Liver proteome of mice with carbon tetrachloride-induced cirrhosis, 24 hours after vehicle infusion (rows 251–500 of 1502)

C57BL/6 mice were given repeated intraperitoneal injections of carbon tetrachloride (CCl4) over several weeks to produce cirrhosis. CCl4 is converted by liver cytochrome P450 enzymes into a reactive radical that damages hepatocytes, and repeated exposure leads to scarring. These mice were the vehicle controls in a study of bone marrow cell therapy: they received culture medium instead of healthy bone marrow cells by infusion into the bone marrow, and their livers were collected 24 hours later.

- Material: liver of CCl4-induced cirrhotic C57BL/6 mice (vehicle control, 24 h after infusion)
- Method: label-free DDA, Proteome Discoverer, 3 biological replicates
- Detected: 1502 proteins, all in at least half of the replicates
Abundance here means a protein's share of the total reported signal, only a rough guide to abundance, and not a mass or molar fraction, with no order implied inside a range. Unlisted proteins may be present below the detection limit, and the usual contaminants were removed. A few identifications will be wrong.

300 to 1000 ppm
gene_name	protein
Abat	4-aminobutyrate aminotransferase, mitochondrial
Abcd3	ATP-binding cassette sub-family D member 3
Abhd14b	Putative protein-lysine deacylase ABHD14B
Acads	Short-chain specific acyl-CoA dehydrogenase, mitochondrial
Aco1	Cytoplasmic aconitate hydratase
Acsf2	Medium-chain acyl-CoA ligase ACSF2, mitochondrial
Acss2	Acetyl-coenzyme A synthetase, cytoplasmic
Agxt	Alanine--glyoxylate aminotransferase
Ak2	Adenylate kinase 2, mitochondrial
Akr1c13	Aldo-keto reductase family 1 member C13
Akr7a2	Aflatoxin B1 aldehyde reductase member 2
Aldh1a7	Aldehyde dehydrogenase, cytosolic 1
Aldh3a2	Aldehyde dehydrogenase family 3 member A2
Amacr	Alpha-methylacyl-CoA racemase
Anp32a	Acidic leucine-rich nuclear phosphoprotein 32 family member A
Anpep	Aminopeptidase N
Anxa2	Annexin A2
Anxa4	Annexin A4
Aox3	Aldehyde oxidase 3
Ap2a2	AP-2 complex subunit alpha-2
Apoa5	Apolipoprotein A-V
Asgr1	Asialoglycoprotein receptor 1
Atic	Bifunctional purine biosynthesis protein ATIC
Atp1a1	Sodium/potassium-transporting ATPase subunit alpha-1
Atp5f1d	ATP synthase F(1) complex subunit delta, mitochondrial
Atp5mg	ATP synthase F(0) complex subunit g, mitochondrial
Atp5pb	ATP synthase peripheral stalk subunit b, mitochondrial
Bdh1	D-beta-hydroxybutyrate dehydrogenase, mitochondrial
Bphl	Serine hydrolase BPHL
Bsg	Basigin
Bzw1	eIF5-mimic protein 2
C3	Complement C3
Calm2	Calmodulin-2
Cand1	Cullin-associated NEDD8-dissociated protein 1
Canx	Calnexin
Cbs	Cystathionine beta-synthase
Cct2	T-complex protein 1 subunit beta
Cct4	T-complex protein 1 subunit delta
Cct5	T-complex protein 1 subunit epsilon
Cct7	T-complex protein 1 subunit eta
Ces2a	Pyrethroid hydrolase Ces2a
Cfl1	Cofilin-1
Ckap4	Cytoskeleton-associated protein 4
Clta	Clathrin light chain A
Cltc	Clathrin heavy chain 1
Comt	Catechol O-methyltransferase
Cops4	COP9 signalosome complex subunit 4
Cox4i1	Cytochrome c oxidase subunit 4 isoform 1, mitochondrial
Cox5a	Cytochrome c oxidase subunit 5A, mitochondrial
Cox6b1	Cytochrome c oxidase subunit 6B1
Crot	Peroxisomal carnitine O-octanoyltransferase
Csad	Cysteine sulfinic acid decarboxylase
Ctsd	Cathepsin D
Cyb5b	Cytochrome b5 type B
Cyb5r3	NADH-cytochrome b5 reductase 3
Cyc1	Cytochrome c1, heme protein, mitochondrial
Cyp2c23	Cytochrome P450 2C44
Cyp2c50	Cytochrome P450 2C50
Cyp2d26	Cytochrome P450 2D26
Dbt	Lipoamide acyltransferase component of branched-chain alpha-keto acid dehydrogenase complex, mitochondrial
Decr2	Peroxisomal 2,4-dienoyl-CoA reductase [(3E)-enoyl-CoA-producing]
Des	Desmin
Dhdh	Trans-1,2-dihydrobenzene-1,2-diol dehydrogenase
Dhrs4	Dehydrogenase/reductase SDR family member 4
Dld	Dihydrolipoyl dehydrogenase, mitochondrial
Dlst	Dihydrolipoyllysine-residue succinyltransferase component of 2-oxoglutarate dehydrogenase complex, mitochondrial
Dpp4	Dipeptidyl peptidase 4
Dpys	Dihydropyrimidinase
Echdc1	Ethylmalonyl-CoA decarboxylase
Echdc2	Enoyl-CoA hydratase domain-containing protein 2, mitochondrial
Ehhadh	Peroxisomal bifunctional enzyme
Eif4a1	Eukaryotic initiation factor 4A-I
Eif4b	Eukaryotic translation initiation factor 4B
Eif5a	Eukaryotic translation initiation factor 5A-1
Enpep	Glutamyl aminopeptidase
Esd	S-formylglutathione hydrolase
Etfdh	Electron transfer flavoprotein-ubiquinone oxidoreductase, mitochondrial
Fdps	Farnesyl pyrophosphate synthase
Fdx1	Adrenodoxin, mitochondrial
Flnb	Filamin-B
Gc	Vitamin D-binding protein
Gcdh	Glutaryl-CoA dehydrogenase, mitochondrial
Gpt	Alanine aminotransferase 1
Grhpr	Glyoxylate reductase/hydroxypyruvate reductase
Grpel1	GrpE protein homolog 1, mitochondrial
Gstm2	Glutathione S-transferase Mu 2
Gsto1	Glutathione S-transferase omega-1
Gstt1	Glutathione S-transferase theta-1
H1-0	Histone H1.0
H1-3	Histone H1.3
H1-4	Histone H1.4
H2ac25	Histone H2A type 3
Haao	3-hydroxyanthranilate 3,4-dioxygenase
Hdlbp	Vigilin
Hgd	Homogentisate 1,2-dioxygenase
Hibadh	3-hydroxyisobutyrate dehydrogenase, mitochondrial
Hnrnpa2b1	Heterogeneous nuclear ribonucleoproteins A2/B1
Hnrnpk	Heterogeneous nuclear ribonucleoprotein K
Hnrnpu	Heterogeneous nuclear ribonucleoprotein U
Hoga1	4-hydroxy-2-oxoglutarate aldolase, mitochondrial
Hp	Haptoglobin
Hsd17b10	3-hydroxyacyl-CoA dehydrogenase type-2
Hsd17b12	Very-long-chain 3-oxoacyl-CoA reductase
Hsp90aa1	Heat shock protein HSP 90-alpha
Hyou1	Hypoxia up-regulated protein 1
Idh2	Isocitrate dehydrogenase [NADP], mitochondrial
Ifi35	Interferon-induced 35 kDa protein homolog
Ivd	Isovaleryl-CoA dehydrogenase, mitochondrial
Khk	Ketohexokinase
Kng1	Kininogen-1
Krt19	Keratin, type I cytoskeletal 19
Lactb2	Endoribonuclease LACTB2
Lamp2	Lysosome-associated membrane glycoprotein 2
Lcp1	Plastin-2
Lrpprc	Leucine-rich PPR motif-containing protein, mitochondrial
Lrrc59	Leucine-rich repeat-containing protein 59
Lum	Lumican
Lypla1	Acyl-protein thioesterase 1
Maob	Amine oxidase [flavin-containing] B
Map4	Microtubule-associated protein 4
Me1	NADP-dependent malic enzyme
Mgst1	Microsomal glutathione S-transferase 1
Mia3	Transport and Golgi organization protein 1 homolog
Mrps23	Small ribosomal subunit protein mS23
Msra	Mitochondrial peptide methionine sulfoxide reductase
Mtarc2	Mitochondrial amidoxime reducing component 2
Mup2	Major urinary protein 2
Mup20	Major urinary protein 20
Myh1	Myosin-1
Myh11	Myosin-11
Myl12b	Myosin regulatory light chain 12B
Myl6	Myosin light polypeptide 6
Ndrg2	Protein NDRG2
Ndufa2	NADH dehydrogenase [ubiquinone] 1 alpha subcomplex subunit 2
Ndufa4	Cytochrome c oxidase subunit NDUFA4
Ndufa7	NADH dehydrogenase [ubiquinone] 1 alpha subcomplex subunit 7
Ndufs1	NADH-ubiquinone oxidoreductase 75 kDa subunit, mitochondrial
Nherf1	Na(+)/H(+) exchange regulatory cofactor NHE-RF1
Nipsnap1	Protein NipSnap homolog 1
Npc2	NPC intracellular cholesterol transporter 2
Npm1	Nucleophosmin
Nqo2	Ribosyldihydronicotinamide dehydrogenase [quinone]
Nucb1	Nucleobindin-1
Nudt7	Peroxisomal coenzyme A diphosphatase NUDT7
Pbld2	Phenazine biosynthesis-like domain-containing protein 2
Pebp1	Phosphatidylethanolamine-binding protein 1
Pfn1	Profilin-1
Phb1	Prohibitin 1
Pklr	Pyruvate kinase PKLR
Plin3	Perilipin-3
Pls3	Plastin-3
Pnp	Purine nucleoside phosphorylase
Por	NADPH--cytochrome P450 reductase
Prdx2	Peroxiredoxin-2
Prep	Prolyl endopeptidase
Psma1	Proteasome subunit alpha type-1
Psma2	Proteasome subunit alpha type-2
Psma3	Proteasome subunit alpha type-3
Psmd11	26S proteasome non-ATPase regulatory subunit 11
Psmd13	26S proteasome non-ATPase regulatory subunit 13
Psme2	Proteasome activator complex subunit 2
Pzp	Pregnancy zone protein
Rdh11	Retinol dehydrogenase 11
Rdx	Radixin
Reep6	Receptor expression-enhancing protein 6
Rnh1	Ribonuclease inhibitor
Rpl10	Large ribosomal subunit protein uL16
Rpl10a	Large ribosomal subunit protein uL1
Rpl11	Large ribosomal subunit protein uL5
Rpl12	Large ribosomal subunit protein uL11
Rpl13	Large ribosomal subunit protein eL13
Rpl13a	Large ribosomal subunit protein uL13
Rpl15	Large ribosomal subunit protein eL15
Rpl19	Large ribosomal subunit protein eL19
Rpl24	Large ribosomal subunit protein eL24
Rpl3	Large ribosomal subunit protein uL3
Rpl30	Large ribosomal subunit protein eL30
Rpl31	Large ribosomal subunit protein eL31
Rpl35a	Large ribosomal subunit protein eL33
Rpl4	Large ribosomal subunit protein uL4
Rpl5	Large ribosomal subunit protein uL18
Rpl6	Large ribosomal subunit protein eL6
Rpl7	Large ribosomal subunit protein uL30
Rpl7a	Large ribosomal subunit protein eL8
Rpl8	Large ribosomal subunit protein uL2
Rplp2	Large ribosomal subunit protein P2
Rpn1	Dolichyl-diphosphooligosaccharide--protein glycosyltransferase subunit 1
Rps10	Small ribosomal subunit protein eS10
Rps13	Small ribosomal subunit protein uS15
Rps16	Small ribosomal subunit protein uS9
Rps17	Small ribosomal subunit protein eS17
Rps2	Small ribosomal subunit protein uS5
Rps5	Small ribosomal subunit protein uS7
Rps6	Small ribosomal subunit protein eS6
Rps7	Small ribosomal subunit protein eS7
Rps9	Small ribosomal subunit protein uS4
Rpsa	Small ribosomal subunit protein uS2
S100a13	Protein S100-A13
Selenbp1	Methanethiol oxidase
Serpina3k	Serine protease inhibitor A3K
Serpinc1	Antithrombin-III
Shmt1	Serine hydroxymethyltransferase, cytosolic
Shmt2	Serine hydroxymethyltransferase, mitochondrial
Slc25a1	Tricarboxylate transport protein, mitochondrial
Slc25a11	Mitochondrial 2-oxoglutarate/malate carrier protein
Slc25a15	Mitochondrial ornithine transporter 1
Slc25a20	Mitochondrial carnitine/acylcarnitine carrier protein
Spr	Sepiapterin reductase
Sucla2	Succinate--CoA ligase [ADP-forming] subunit beta, mitochondrial
Suclg1	Succinate--CoA ligase [ADP/GDP-forming] subunit alpha, mitochondrial
Sult1a1	Sulfotransferase 1A1
Sult1d1	Sulfotransferase 1 family member D1
Suox	Sulfite oxidase, mitochondrial
Tgm2	Protein-glutamine gamma-glutamyltransferase 2
Timm13	Mitochondrial import inner membrane translocase subunit Tim13
Tmt1b	Thiol S-methyltransferase TMT1B
Tomm20	Mitochondrial import receptor subunit TOM20 homolog
Tpm3	Tropomyosin alpha-3 chain
Tpt1	Translationally-controlled tumor protein
Tufm	Elongation factor Tu, mitochondrial
Txn	Thioredoxin
Uba1	Ubiquitin-like modifier-activating enzyme 1
Ugdh	UDP-glucose 6-dehydrogenase
Ugt2a3	UDP-glucuronosyltransferase 2A3
Uqcrb	Cytochrome b-c1 complex subunit 7
Uqcrfs1	Cytochrome b-c1 complex subunit Rieske, mitochondrial
Urah	5-hydroxyisourate hydrolase
Vcp	Transitional endoplasmic reticulum ATPase
Vdac1	Non-selective voltage-gated ion channel VDAC1

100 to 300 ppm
gene	name
Atp5me	ATP synthase F(0) complex subunit e, mitochondrial
Atp5mf	ATP synthase F(0) complex subunit f, mitochondrial
Bgn	Biglycan
Ctsh	Pro-cathepsin H
Dars1	Aspartate--tRNA ligase, cytoplasmic
Ech1	Delta(3,5)-Delta(2,4)-dienoyl-CoA isomerase, mitochondrial
Eef1d	Elongation factor 1-delta
Gk	Glycerol kinase
Hagh	Hydroxyacylglutathione hydrolase, mitochondrial
Hnrnpm	Heterogeneous nuclear ribonucleoprotein M
Hspa4	Heat shock 70 kDa protein 4
Ipo5	Importin-5
Manf	Mesencephalic astrocyte-derived neurotrophic factor
Nit2	Omega-amidase NIT2
Ppid	Peptidyl-prolyl cis-trans isomerase D
Prkcsh	Glucosidase 2 subunit beta
Ptms	Parathymosin
Rpl18	Large ribosomal subunit protein eL18
Rps26	Small ribosomal subunit protein eS26
Tomm70	Mitochondrial import receptor subunit TOM70
Ttc38	Tetratricopeptide repeat protein 38